**tRNA uridine 5-carboxymethylaminomethyl modification enzyme MnmG (mnmG) in Pseudomonas aeruginosa**

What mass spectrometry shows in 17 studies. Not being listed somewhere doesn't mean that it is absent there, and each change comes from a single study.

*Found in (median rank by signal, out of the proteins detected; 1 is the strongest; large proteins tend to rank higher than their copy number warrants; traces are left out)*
- cultured cells (Pseudomonas aeruginosa with Pseudomonas phage WCHPA-P1) — #500 of 3400 (1 study)
- cultured cells (Pseudomonas aeruginosa with Pseudomonas phage phiKZ) — #620 of 3000 (2 studies, 470 to 780)
- cultured cells — #920 of 2800 (15 studies, middle half 730 to 1100)
- intracellular in epithelial cells (Pseudomonas aeruginosa with Homo sapiens) — #1900 of 4200 (1 study)

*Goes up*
- nutrient-replete growth vs 48 h nitrogen starvation, in Pseudomonas aeruginosa UCBPP-PA14 cells in MOPS minimal medium: 2.9x (n=4)